## PF3D7_1136000 Uncharacterized protein, Plasmodium falciparum [Q8II04]

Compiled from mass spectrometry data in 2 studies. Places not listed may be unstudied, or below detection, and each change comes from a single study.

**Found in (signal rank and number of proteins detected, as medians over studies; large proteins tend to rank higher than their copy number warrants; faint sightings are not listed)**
- gametocytes; #2900 of 4300 (1 study)

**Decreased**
- DPL deletion vs wild type, day 6, in Plasmodium falciparum IGP2 gametocytes in cultured human red blood cells: 1.7x (n=4)
- DPL deletion vs wild type, day 9, in Plasmodium falciparum IGP2 gametocytes in cultured human red blood cells: 2.8x (n=4)
- DPL deletion vs wild type, day 12, in Plasmodium falciparum IGP2 gametocytes in cultured human red blood cells: 3.2x (n=4)

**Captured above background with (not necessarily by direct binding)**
- rapalog-induced miniTurbo recruitment to PfVAP vs no rapalog, in streptavidin pull-downs from Plasmodium falciparum 3D7 blood-stage parasites expressing 2xFKBP-PfVAP and FRB-miniTurbo: 2.7x (n=3)